RPS42 Small ribosomal subunit protein eS4 in Candida albicans

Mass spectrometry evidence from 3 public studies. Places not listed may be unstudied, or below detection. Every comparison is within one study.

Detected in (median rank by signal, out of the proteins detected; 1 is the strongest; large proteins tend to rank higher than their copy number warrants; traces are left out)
bone marrow-derived macrophages (Mus musculus with Candida albicans): #120 of 9300 (1 study)

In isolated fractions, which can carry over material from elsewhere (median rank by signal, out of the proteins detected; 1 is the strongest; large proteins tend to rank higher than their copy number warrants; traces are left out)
cultured cells, mitochondria: #310 of 2000 (1 study)

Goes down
Candida albicans cells | 15 min copper stress vs before copper, wild type | 1.5-fold (n=3)